Mus musculus Gcnt1, Beta-1,3-galactosyl-O-glycosyl-glycoprotein beta-1,6-N-acetylglucosaminyltransferase [Q09324]

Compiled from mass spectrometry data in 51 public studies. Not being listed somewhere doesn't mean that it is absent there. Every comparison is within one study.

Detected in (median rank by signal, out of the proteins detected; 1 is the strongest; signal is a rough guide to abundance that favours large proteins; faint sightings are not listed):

- urine: no. 250 of 1300 (2 studies, 250 to 260)
- kidney tubules: no. 1000 of 6100 (2 studies, 1000 to 1100)
- kidney glomerulus: no. 1300 of 8800 (1 study)
- kidney: no. 1500 of 5700 (21 studies, middle half 1200 to 2200)
- cerebrospinal fluid: no. 1200 of 2100 (2 studies, 1100 to 1300)
- glomerulus: no. 2000 of 4200 (3 studies)
- pancreas: no. 2700 of 7400 (2 studies, 880 to 4600)
- saliva: no. 1900 of 2700 (1 study)
- colon epithelium (Mus musculus with Citrobacter rodentium): no. 3000 of 6300 (1 study)
- colon epithelial cells: no. 3500 of 7300 (2 studies, 3100 to 3800)
- liver: no. 4400 of 11000 (1 study)
- lung neutrophils: no. 2900 of 4200 (1 study)
- bone marrow-derived macrophages: no. 4000 of 6100 (1 study)
- IMG microglial cells: no. 4700 of 8300 (1 study)
- gonadal white adipocytes: no. 4600 of 7600 (1 study)
- intestinal epithelial cells: no. 4600 of 7300 (1 study)
- MIN6 cells: no. 5000 of 8300 (1 study)
- pancreatic cancer cells: no. 5000 of 7100 (1 study)
- large intestine: no. 5100 of 7300 (1 study)
- glomeruli: no. 6800 of 9700 (1 study)

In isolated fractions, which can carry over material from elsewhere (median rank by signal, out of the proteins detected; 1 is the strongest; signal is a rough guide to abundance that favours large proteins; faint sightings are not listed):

- kidney, integral membranes: no. 240 of 1700 (1 study)
- pancreatic cancer cells, culture medium: no. 430 of 2800 (1 study)
- 8661 pancreatic cancer cells, culture medium: no. 700 of 2600 (1 study)

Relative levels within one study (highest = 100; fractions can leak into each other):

- kidney 100, brain 8, liver 5
- kidney 100, liver 17, brain 12

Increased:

- C. rodentium-attached vs non-attached cells, wild-type infection at 6 dpi — EpCAM+ colonic epithelial cells sorted from distal colon of C57BL/6 mice — 2.2x (n=3)
- C. rodentium-attached vs non-attached cells, CRM12 infection at 6 dpi — EpCAM+ colonic epithelial cells sorted from distal colon of C57BL/6 mice — 2x (n=3)
- CYLD-deficient vs wild-type, day 3 of reprogramming — mouse embryonic fibroblasts and early iPSC colonies during reprogramming with Yamanaka factors — 1.6x (n=3)
- medium from Atg7 knockout adipocytes vs medium from wild type adipocytes, both on high-fat diet — medium conditioned for 24 h by gonadal white adipose tissue adipocytes from high-fat-diet-fed mice — 1.6x (n=4)
- 4 weeks vs 1 week of age — kidney of C57BL/6J mice — 1.9x (n=10)
- osmotic stress (sucrose 450 mosm/L, 24 h) vs control medium, both mock transfected — mouse embryonic fibroblast (MEF) cells — 2.6x (n=5)
- proximal tubule megalin deletion vs Cre-negative control, before cardiac arrest and CPR — 24 h urine collections from adult LRP2(fl/fl);apoE-Cre mice — 3.2x (n=2)

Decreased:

- trametinib plus nintedanib (3 days) vs untreated — secreted proteins in concentrated culture supernatant of mouse 9091 pancreatic cancer cells — 3.4x (n=3)
- trametinib plus nintedanib (7 days) vs untreated — secreted proteins in concentrated culture supernatant of mouse 9091 pancreatic cancer cells — 3.5x (n=3)
- CYLD-deficient vs wild-type, day 4 of reprogramming — mouse embryonic fibroblasts and early iPSC colonies during reprogramming with Yamanaka factors — 1.7x (n=3)
- day 3 vs day 0 of reprogramming, wild-type — mouse embryonic fibroblasts and early iPSC colonies during reprogramming with Yamanaka factors — 5.7x (n=3)
- day 3 vs day 0 of reprogramming, CYLD-deficient — mouse embryonic fibroblasts and early iPSC colonies during reprogramming with Yamanaka factors — 4.1x (n=3)
- wild-type Citrobacter rodentium infection vs uninfected — intestinal epithelial cells isolated from the colon of mice — 1.4x (n=2)
- 30% caloric restriction vs ad libitum feeding, both with vehicle — kidney of adult male C57Bl6 mice — 1.7x (n=5)
- ischemia-reperfusion injury vs sham, both on control diet — kidney of male mice — 1.7x (n=3)
- Ndufs4 knockout vs non-targeting control — allograft tumors of mouse melanoma cells grown in C57BL/6 mice — 1.4x (n=4)
- BB94 vs DMSO — conditioned medium of cultured pancreatic cancer cells derived from KPCP mouse tumors — 1.5x (n=3)

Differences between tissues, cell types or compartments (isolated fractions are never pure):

- kidney vs brain — Mus musculus — 12x higher (n=2)
- kidney vs brain — Mus musculus — 8.1x higher (n=2)
- kidney vs liver, ZT4 — Mus musculus nuclear extract — quantified only in Kidney ZT4 (n=3)
- kidney vs liver, ZT7 — Mus musculus nuclear extract — quantified only in Kidney ZT7 (n=3)
- kidney vs liver, ZT10 — Mus musculus nuclear extract — quantified only in Kidney ZT10 (n=3)
- liver vs brain — Mus musculus — 1.4x higher (n=2)